Rattus norvegicus Auh, Methylglutaconyl-CoA hydratase, mitochondrial [F1LU71]

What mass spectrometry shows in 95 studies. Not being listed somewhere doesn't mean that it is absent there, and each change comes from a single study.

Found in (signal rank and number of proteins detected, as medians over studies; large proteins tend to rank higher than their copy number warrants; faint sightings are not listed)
• cerebellum molecular layer [no. 78 of 5100 (1 study)]
• cerebellar white matter [no. 83 of 4900 (1 study)]
• spinal cord [no. 320 of 5500 (4 studies, 220 to 440)]
• glomerulus [no. 370 of 6200 (1 study)]
• kidney tubules [no. 360 of 5900 (1 study)]
• brain [no. 330 of 3200 (9 studies, middle half 250 to 470)]
• trigeminal ganglion [no. 450 of 4800 (1 study)]
• left ventricle [no. 490 of 5400 (1 study)]
• frontal cortex [no. 560 of 5800 (2 studies, 440 to 690)]
• oligodendrocyte precursor cells [no. 440 of 3400 (1 study)]
• lateral septum [no. 530 of 3800 (1 study)]
• right atrium [no. 680 of 5700 (1 study)]
• left atrium [no. 680 of 5600 (1 study)]
• kidney [no. 580 of 4000 (6 studies, 470 to 690)]
• cerebral cortex [no. 570 of 3900 (1 study)]
• spinal dorsal horn [no. 380 of 1700 (1 study)]
• right ventricle [no. 540 of 3200 (2 studies, 500 to 580)]
• liver [no. 550 of 3300 (13 studies, middle half 490 to 760)]
• heart [no. 460 of 2100 (14 studies, middle half 410 to 480)]
• heart left ventricle [no. 580 of 3300 (5 studies, 330 to 610)]
• neocortex [no. 590 of 3300 (1 study)]
• medial amygdala [no. 690 of 4500 (1 study)]
• hippocampus [no. 700 of 4200 (10 studies, middle half 430 to 770)]
• nucleus accumbens [no. 920 of 5900 (2 studies, 820 to 1000)]
• primary hepatocytes [no. 650 of 2200 (1 study)]
• atrial cardiomyocytes [no. 980 of 4400 (1 study)]
• bone marrow mesenchymal stromal cells [no. 1400 of 7300 (1 study)]
• muscle [no. 600 of 1400 (1 study)]
• prostate [no. 1000 of 3900 (1 study)]
• skeletal muscle [no. 840 of 2600 (2 studies, 710 to 980)]
• neurointermediate lobe of pituitary [no. 1500 of 7400 (2 studies, 1200 to 1700)]
• lung [no. 1200 of 5100 (3 studies, 1100 to 1700)]
• heart ventricle [no. 790 of 2100 (1 study)]
• liver microtissues [no. 510 of 880 (1 study)]
• cochlea [no. 780 of 2000 (1 study)]
• INS-1 cells [no. 1300 of 5000 (1 study)]
• medial prefrontal cortex [no. 1300 of 4500 (1 study)]
• INS-1E cells [no. 2000 of 10000 (1 study)]
• Sertoli cells [no. 1400 of 4400 (1 study)]
• R28 cells [no. 1400 of 4200 (1 study)]
• cultured neuronal cells [no. 1800 of 6300 (1 study)]
• INS-1 832/13 cells [no. 1300 of 3200 (1 study)]
• visual cortex [no. 1100 of 1900 (1 study)]
• NR8383 cells [no. 1900 of 6000 (1 study)]
• spleen [no. 1500 of 2600 (1 study)]
• cortical neurons [no. 2100 of 4700 (1 study)]
• cardiomyocyte-neuron co-culture [no. 1700 of 2500 (1 study)]
• testis [no. 1900 of 3000 (4 studies, 1700 to 2500)]
• cardiomyocytes [no. 2400 of 4700 (2 studies, 2300 to 2600)]
• primitive heart tube [no. 3000 of 7100 (1 study)]
• submandibular gland [no. 2500 of 4700 (1 study)]
• heart primordium [no. 3200 of 7200 (1 study)]
• spermatocytes [no. 2500 of 4300 (1 study)]
• spermatids [no. 2700 of 4200 (1 study)]

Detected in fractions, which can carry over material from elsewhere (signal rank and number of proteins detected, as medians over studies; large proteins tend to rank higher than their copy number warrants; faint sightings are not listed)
• frontal cortex, synaptosomes [no. 260 of 6700 (1 study)]
• hippocampus, synaptosomes [no. 160 of 2100 (1 study)]
• right ventricle, mitochondria [no. 250 of 2500 (1 study)]
• INS-1E cells, membranes [no. 710 of 9300 (1 study)]
• striatum, membranes [no. 380 of 2400 (1 study)]
• prefrontal cortex, synaptosomes [no. 330 of 1800 (1 study)]
• hippocampus, synaptoneurosomes [no. 500 of 3800 (1 study)]
• cultured neurons, membranes [no. 590 of 2300 (1 study)]

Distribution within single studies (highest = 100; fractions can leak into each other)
• brain 100, liver 66, heart 64, kidney 49, down to testis 5
• kidney 100, skeletal muscle 38, lung 19, testis 11
• brain 100, liver 71, kidney 60, testis 12
• microvascular fragment spheroids 100, angiotumoroids 68, tumor cell spheroids 42
• fractions of INS-1E cells: membranes 100, whole 29, nucleus 12

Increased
• 3 days of differentiation vs undifferentiated myoblasts, in membrane-enriched fraction of rat L6 myoblast cell line differentiated into myotubes: 1.4-fold (n=3)
• 7-day myotubes vs undifferentiated myoblasts, in membrane-enriched fraction of rat L6 myoblast cell line differentiated into myotubes: 1.9-fold (n=3)

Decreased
• Tbx18 transduction vs GFP transduction, in neonatal rat ventricular myocytes in culture: 1.4-fold (n=5)

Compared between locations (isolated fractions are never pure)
• membrane fraction vs total lysate, in Rattus norvegicus INS-1E cells: 2.8-fold higher (n=3)
• nucleus vs total lysate, in Rattus norvegicus INS-1E cells: 2.6-fold lower (n=3)
• kidney vs lung, in Rattus norvegicus: 5.4-fold higher (n=8, technical repeats)
• left atrium vs left ventricle, in heart tissue of rats: 1.8-fold lower (n=3)
• lung vs kidney, in Rattus norvegicus: 5.7-fold lower (n=4)
• right atrium vs right ventricle, in heart tissue of rats: 1.8-fold lower (n=3)
• skeletal muscle vs heart, in Rattus norvegicus: 2.2-fold lower (n=8, technical repeats)
• leg muscle vs kidney, in Rattus norvegicus: 2.4-fold lower (n=4)
• testis vs liver, both fresh frozen, in Rattus norvegicus: 5.6-fold lower (n=4)
• testis vs kidney, in Rattus norvegicus: 8.5-fold lower (n=4)
• testis vs liver, in Rattus norvegicus: 5.5-fold lower (n=3)